# Spermine

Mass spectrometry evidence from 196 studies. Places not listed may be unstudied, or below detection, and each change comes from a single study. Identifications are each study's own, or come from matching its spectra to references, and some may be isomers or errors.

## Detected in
  blood plasma (Homo sapiens) | 16 studies
  liver (Mus musculus) | 11 studies
  blood serum (Homo sapiens) | 7 studies
  blood serum (Mus musculus) | 6 studies
  lung (Mus musculus) | 5 studies
  gastrocnemius muscle (Mus musculus) | 5 studies
  liver (Rattus norvegicus) | 5 studies
  red blood cells (Homo sapiens) | 4 studies
  feces (Mus musculus) | 4 studies
  heart (Mus musculus) | 4 studies
  skeletal muscle (Bos taurus) | 3 studies
  blood (Homo sapiens) | 3 studies
  left ventricle (Homo sapiens) | 3 studies
  urine (Homo sapiens) | 3 studies
  blood plasma (Mus musculus) | 3 studies
  brain (Mus musculus) | 3 studies
  cecal contents (Mus musculus) | 3 studies
  kidney (Mus musculus) | 3 studies
  bone marrow-derived macrophages (Mus musculus) | 3 studies
  whole plant (Arabidopsis thaliana) | 2 studies
  MDA-MB-231 cells (Homo sapiens) | 2 studies
  liver (Homo sapiens) | 2 studies
  pluripotent stem cells (Homo sapiens) | 2 studies
  induced neurons (Homo sapiens) | 2 studies
  A375 cells (Homo sapiens) | 2 studies
  right ventricle (Homo sapiens) | 2 studies
  spleen (Mus musculus) | 2 studies
  colon (Mus musculus) | 2 studies
  small intestine contents (Mus musculus) | 2 studies
  peritoneal macrophages (Mus musculus) | 2 studies
  cecum (Mus musculus) | 2 studies
  hippocampus (Mus musculus) | 2 studies
  heart (Rattus norvegicus) | 2 studies
  right ventricle (Rattus norvegicus) | 2 studies
  edible part (Allium sativum) | 1 study
  inflorescence (Arabidopsis thaliana) | 1 study
  leaf (Arabidopsis thaliana) | 1 study
  root (Arabidopsis thaliana) | 1 study
  plant tissue (Astragalus membranaceus) | 1 study
  blood serum (Bos taurus) | 1 study
  blood serum (Canis lupus familiaris) | 1 study
  duodenum (Canis lupus familiaris) | 1 study
  ileum (Canis lupus familiaris) | 1 study
  colon (Canis lupus familiaris) | 1 study
  rectum (Canis lupus familiaris) | 1 study
  biceps femoris muscle (Canis lupus familiaris) | 1 study
  long digital extensor muscle (Canis lupus familiaris) | 1 study
  blood plasma (Canis lupus familiaris) | 1 study
  edible part (Capsicum annuum) | 1 study
  mother bulb (Corydalis yanhusuo) | 1 study
  son bulb (Corydalis yanhusuo) | 1 study
  fruit (Eriobotrya japonica) | 1 study
  latex (Hevea brasiliensis) | 1 study
  RKO cells (Homo sapiens) | 1 study
  peripheral blood myeloid cells (Homo sapiens) | 1 study
  tumor-infiltrating myeloid cells (Homo sapiens) | 1 study
  pancreas (Homo sapiens) | 1 study
  glioblastoma stem cells (Homo sapiens) | 1 study
  melanoma cells (Homo sapiens) | 1 study
  pancreatic cyst fluid (Homo sapiens) | 1 study
  HT-29 cells (Homo sapiens) | 1 study
  breast milk (Homo sapiens) | 1 study
  PC-3 cells (Homo sapiens) | 1 study
  HepG2 cells (Homo sapiens) | 1 study
  platelets (Homo sapiens) | 1 study
  OVCAR-8 cells (Homo sapiens) | 1 study
  NCI/ADR-RES cells (Homo sapiens) | 1 study
  MCF7 cells (Homo sapiens) | 1 study
  melanoma xenograft tumor (Homo sapiens with Mus musculus) | 1 study
  induced pluripotent stem cells (Homo sapiens) | 1 study
  CAR T cells (Homo sapiens) | 1 study
  BT-474 cells (Homo sapiens) | 1 study
  saliva (Homo sapiens) | 1 study
  fallopian tube epithelial cells (Homo sapiens) | 1 study
  ovarian cancer cells (Homo sapiens) | 1 study
  A549 cells (Homo sapiens) | 1 study
  A549 cells (Homo sapiens with Rickettsia parkeri) | 1 study
  cerebrospinal fluid (Homo sapiens) | 1 study
  multiple myeloma cells (Homo sapiens) | 1 study
  peripheral blood mononuclear cells (Homo sapiens) | 1 study
  tumor-associated myeloid cells (Homo sapiens) | 1 study
  rectal tumor (Homo sapiens) | 1 study
  CD8 CAR-T cells (Homo sapiens) | 1 study
  glioblastoma cells (Homo sapiens) | 1 study
  MDA-MB-453 cells (Homo sapiens) | 1 study
  T cells (Homo sapiens) | 1 study
  MIA PaCa-2 cells (Homo sapiens) | 1 study
  HEK293 cells (Homo sapiens) | 1 study
  A375-VR cells (Homo sapiens) | 1 study
  IMR-90 cells (Homo sapiens) | 1 study
  A-498 cells (Homo sapiens) | 1 study
  UMRC-2 cells (Homo sapiens) | 1 study
  UMRC-6 cells (Homo sapiens) | 1 study
  right atrium (Homo sapiens) | 1 study
  MDS-L cells (Homo sapiens) | 1 study
  gut (Mesocricetus auratus) | 1 study
  spleen (Mesocricetus auratus) | 1 study
  mesenteric lymph node (Mus musculus) | 1 study
  tumor interstitial fluid (Mus musculus) | 1 study
  eye organoids (Mus musculus) | 1 study
  small intestine (Mus musculus) | 1 study
  blood (Mus musculus) | 1 study
  thymus (Mus musculus) | 1 study
  T cells (Mus musculus) | 1 study
  duodenum (Mus musculus) | 1 study
  gallbladder (Mus musculus) | 1 study
  ileum (Mus musculus) | 1 study
  jejunum (Mus musculus) | 1 study
  esophagus (Mus musculus) | 1 study
  adrenal gland (Mus musculus) | 1 study
  urinary bladder (Mus musculus) | 1 study
  ovary (Mus musculus) | 1 study
  cervix (Mus musculus) | 1 study
  uterus (Mus musculus) | 1 study
  vagina (Mus musculus) | 1 study
  large intestine (Mus musculus) | 1 study
  bone marrow (Mus musculus) | 1 study
  hindbrain (Mus musculus) | 1 study
  feces (Mus musculus with Bacteroides acidifaciens) | 1 study
  placenta (Mus musculus) | 1 study
  hypothalamus (Mus musculus) | 1 study
  nucleus accumbens (Mus musculus) | 1 study
  CD8+ T cells (Mus musculus) | 1 study
  quadriceps muscle (Mus musculus) | 1 study
  urine (Mus musculus with Anaerostipes sp.) | 1 study
  urine (Mus musculus with Citrobacter portucalensis) | 1 study
  cecal contents (Mus musculus with Bacteroides thetaiotaomicron with Collinsella aerofaciens with Eubacterium rectale with Parabacteroides distasonis with Edwardsiella tarda) | 1 study
  cecal contents (Mus musculus with Bacteroides thetaiotaomicron with Collinsella aerofaciens with Eubacterium rectale with Parabacteroides distasonis with Edwardsiella tarda with Clostridium sporogenes) | 1 study
  cecal contents (Mus musculus with Bacteroides thetaiotaomicron) | 1 study
  cecal contents (Mus musculus with Clostridium sporogenes) | 1 study
  cecal contents (Mus musculus with Citrobacter portucalensis) | 1 study
  feces (Mus musculus with Bacteroides thetaiotaomicron with Collinsella aerofaciens with Eubacterium rectale with Parabacteroides distasonis with Edwardsiella tarda) | 1 study
  feces (Mus musculus with Bacteroides thetaiotaomicron with Collinsella aerofaciens with Eubacterium rectale with Parabacteroides distasonis with Edwardsiella tarda with Clostridium sporogenes) | 1 study
  feces (Mus musculus with Bacteroides thetaiotaomicron) | 1 study
  feces (Mus musculus with Clostridium sporogenes) | 1 study
  feces (Mus musculus with Anaerostipes sp.) | 1 study
  feces (Mus musculus with Citrobacter portucalensis) | 1 study
  blood serum (Mus musculus with Anaerostipes sp.) | 1 study
  blood serum (Mus musculus with Citrobacter portucalensis) | 1 study
  urine (Mus musculus with Bacteroides thetaiotaomicron) | 1 study
  urine (Mus musculus with Clostridium sporogenes) | 1 study
  heart ventricle (Mus musculus) | 1 study
  macrophages (Mus musculus) | 1 study
  macrophages (Mus musculus with Homo sapiens) | 1 study
  peritoneal macrophages (Mus musculus with Homo sapiens) | 1 study
  red blood cells (Mus musculus) | 1 study
  skeletal muscle (tibialis anterior) (Mus musculus) | 1 study
  skeletal muscle (upper arm) (Mus musculus) | 1 study
  4T1 cells (Mus musculus) | 1 study
  cecum (Mus musculus with Escherichia coli) | 1 study
  hematopoietic stem and progenitor cells (Mus musculus) | 1 study
  cecum (Mus musculus with microbial community) | 1 study
  skeletal muscle (Mus musculus) | 1 study
  cerebral cortex (Mus musculus) | 1 study
  spleen B cells (Mus musculus) | 1 study
  hypothalamus neurons (Mus musculus) | 1 study
  tumor-associated myeloid cells (Mus musculus) | 1 study
  blood CD8+ T cells (Mus musculus) | 1 study
  spleen and lymph node CD8+ T cells (Mus musculus) | 1 study
  cecal contents (Mus musculus with Eggerthella lenta) | 1 study
  large intestine contents (Mus musculus) | 1 study
  large intestine contents (Mus musculus with Eggerthella lenta) | 1 study
  small intestine contents (Mus musculus with Eggerthella lenta) | 1 study
  peripheral blood mononuclear cells (Mus musculus) | 1 study
  spleen macrophages (Mus musculus) | 1 study
  liver macrophages (Mus musculus) | 1 study
  dorsal root ganglion (Mus musculus) | 1 study
  colon contents (Mus musculus) | 1 study
  colon mucosa (Mus musculus) | 1 study
  CAR-T cells (Mus musculus) | 1 study
  microglia (Mus musculus) | 1 study
  white adipose tissue (Mus musculus) | 1 study
  amygdala (Mus musculus) | 1 study
  bronchoalveolar lavage fluid (Mus musculus) | 1 study
  bone marrow-derived macrophages (Mus musculus with Escherichia coli) | 1 study
  brown adipose tissue (Mus musculus) | 1 study
  CD4+ T cells (Mus musculus) | 1 study
  leaf (Nicotiana benthamiana) | 1 study
  blood serum (Oncorhynchus mykiss) | 1 study
  skeletal muscle (Oryctolagus cuniculus) | 1 study
  flag leaf (Oryza sativa) | 1 study
  rumen fluid (Ovis aries) | 1 study
  leaf (Piper methysticum) | 1 study
  red blood cells (Plasmodium falciparum with Homo sapiens) | 1 study
  blood serum (Rattus norvegicus) | 1 study
  amniotic fluid (Rattus norvegicus) | 1 study
  hippocampus (Rattus norvegicus) | 1 study
  gastrocnemius muscle (Rattus norvegicus) | 1 study
  kidney (Rattus norvegicus) | 1 study
  lung (Rattus norvegicus) | 1 study
  blood plasma (Rattus norvegicus) | 1 study
  cerebral cortex (Rattus norvegicus) | 1 study
  jejunum (Sus scrofa) | 1 study
  blood plasma (Tamiasciurus hudsonicus) | 1 study
  flag leaf (Triticum aestivum) | 1 study
  cultured cells (Vibrio cholerae) | 1 study
  small intestine contents (microbial community with Mus musculus) | 1 study
  cecal contents (microbial community with Mus musculus) | 1 study
  vinegar (microbial community) | 1 study
  feces (microbial community with Canis lupus) | 1 study
  small intestine lumen (microbial community with Homo sapiens) | 1 study
  stool (microbial community with Homo sapiens) | 1 study
  feces (microbial community with Homo sapiens) | 1 study

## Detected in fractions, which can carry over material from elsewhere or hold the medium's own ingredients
  egg, polar extract (Apis mellifera) | 1 study
  cultured cells, culture medium (Escherichia coli) | 1 study
  breast milk, fat fraction (Homo sapiens) | 1 study
  breast milk, skim fraction (Homo sapiens) | 1 study
  endometrial mesenchymal stem cells, culture medium (Homo sapiens) | 1 study
  cardiac fibroblasts, culture medium (Homo sapiens) | 1 study
  induced neural stem cells, culture medium (Homo sapiens) | 1 study
  HEC-1-A cells, culture medium (Streptococcus pyogenes with Homo sapiens) | 1 study

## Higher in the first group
  ranolazine vs no ranolazine in vemurafenib-resistant cells — human A375 melanoma cells — 1.9x (n=4)
  obesity without neuropathy vs lean controls — blood plasma of obese adults vs blood plasma of lean adults without neuropathy — 2x (n=43)
  obese with neuropathy vs lean controls — blood plasma of obese adults vs blood plasma of lean adults without neuropathy — 1.7x (n=43)
  mdx vs wild type, both after scruff stress — blood plasma of adult male C57BL/10 wild-type and mdx mice — 1.7x (n=8)
  gallstone disease with Liver-Gallbladder Damp-Heat syndrome vs healthy — serum of adult humans with gallstone disease vs serum of adult humans — 1.9x (n=28)
  heat-killed vs live E. coli (18 h), wild type — bone marrow-derived macrophages differentiated in culture from mice — 1.9x (n=7)
  heat-killed vs live E. coli (6 h), wild type — bone marrow-derived macrophages differentiated in culture from mice — 5.2x (n=7)
  streptomycin treatment vs untreated — cecal contents of adult C57BL/6 mice — 2.2x (n=4)
  fiber-rich vs fiber-free diet, both colonized with 14SM — cecal contents of BALB/c mice colonized with a 14-member synthetic human gut microbiota — 2x (n=4)
  post-stroke depression model vs sham operation — brain cortex of rats — 2.4x (n=6)
  conventional microbiota vs germ-free — feces of adult male Swiss Webster mice — 2.2x (n=3)
  day 1 vs day 7 after birth — liver of C57BL/6 mice — 8x (n=3)
  p38 gamma knockdown vs scrambled control — human MDA-MB-231 breast cancer cells — 1.5x (n=10)

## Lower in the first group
  germ-free vs conventional microbiota, at ZT17 — amygdala of adult male mice — 1.5x (n=8)
  heat-killed E. coli (18 h) vs untreated — bone marrow-derived macrophages from WT mice — 6.6x (n=6)
  live E. coli (18 h) vs untreated, wild type — bone marrow-derived macrophages differentiated in culture from mice — 5.9x (n=3)
  killed Citrobacter rodentium (4 h) vs untreated — bone marrow-derived macrophages from mice — 4x (n=4)
  bleomycin (1 week) vs saline — bronchoalveolar lavage fluid of adult male C57BL/6 mice — 5.5x (n=6)
  bleomycin (2 weeks) vs saline — bronchoalveolar lavage fluid of adult male C57BL/6 mice — 4.6x (n=6)
  bleomycin (4 weeks) vs saline — bronchoalveolar lavage fluid of adult male C57BL/6 mice — 4x (n=6)
  Clostridium sporogenes mono-colonization vs germ-free — feces of adult male Swiss Webster mice — 1.8x (n=4)
  aged (28 months) vs young (8 weeks) — gastrocnemius muscle of male C57BL/6J mice — 2x (n=5)
  7 days hindlimb immobilization vs control — gastrocnemius muscle of 11-week-old male C57BL/6J mice — 1.5x (n=4)
  48 h fasting vs control — gastrocnemius muscle of 4-month-old male C57BL/6J mice — 3.5x (n=4)
  KPC tumor-bearing vs saline control, young mice — gastrocnemius muscle of young (8-week-old) male mice — 3.4x (n=5)
  MGB32 (24 h) vs untreated — human HCT-116 colorectal cancer cells — 3.8x (n=4)
  anoxia (0.1% O2) vs normoxia (21% O2) — human HCT-116 colorectal cancer cells, aqueous-phase metabolite extract — 2.1x (n=10)
  Rev-erb alpha/beta cardiomyocyte knockout vs wild type, both harvested at ZT18 — heart ventricles of 10-week-old male mice — 2.7x (n=3)
  ZT18 vs ZT6 in Rev-erb knockout — heart ventricles of 10-week-old male mice — 3.6x (n=3)
  involution day 4 vs lactation day 10 — liver of female rats — 2.3x (n=4)
  involution day 6 vs lactation day 10 — liver of female rats — 2.1x (n=5)
  iron dextran infusion vs saline infusion, without irradiation — liver of adult mice — 4.7x (n=4)
  chemoresistant NCI/ADR-RES vs chemosensitive parental OVCAR-8 cells — human NCI/ADR-RES cancer cells vs human OVCAR-8 ovarian cancer cells — 2.1x (n=4)
  7 Gy irradiation vs not irradiated, after saline infusion — red blood cells of mice — 5.1x (n=4)
  8 Gy irradiation vs not irradiated, after saline infusion — red blood cells of mice — 2.8x (n=4)
  9 Gy irradiation vs not irradiated, after saline infusion — red blood cells of mice — 4.7x (n=4)
  10 Gy irradiation vs not irradiated, after saline infusion — red blood cells of mice — 3.9x (n=4); this study has 6 more such comparisons
  pasture-finished vs grain-finished — cooked pectoralis profundus muscle of Black Angus cattle — 2.3x (n=18)